# Danio rerio aldh3a2b Aldehyde dehydrogenase

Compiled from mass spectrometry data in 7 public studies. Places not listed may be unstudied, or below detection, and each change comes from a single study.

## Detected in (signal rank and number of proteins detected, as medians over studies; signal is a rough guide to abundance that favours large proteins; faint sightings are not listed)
gut  no. 150 of 480 (1 study)
gastrointestinal tract  no. 310 of 1700 (1 study)
larval trunk  no. 710 of 5700 (1 study)
liver  no. 800 of 5200 (1 study)
atrium  no. 1900 of 5300 (1 study)
ventricle  no. 2100 of 5000 (1 study)
eye  no. 1800 of 2700 (1 study)
PAC2 cells  no. 3200 of 6400 (1 study)

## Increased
zebrafish PAC2 embryonic cell line cultured cells | day 14 (stationary phase) vs day 8 (exponential phase) | 1.6x (n=4)
zebrafish PAC2 embryonic cell line cultured cells | day 28 (late stationary phase) vs day 4 (early exponential phase) | 2.4x (n=3)
zebrafish PAC2 embryonic cell line cultured cells | day 18 (early stationary phase) vs day 7 (mid-exponential phase) | 2.4x (n=3)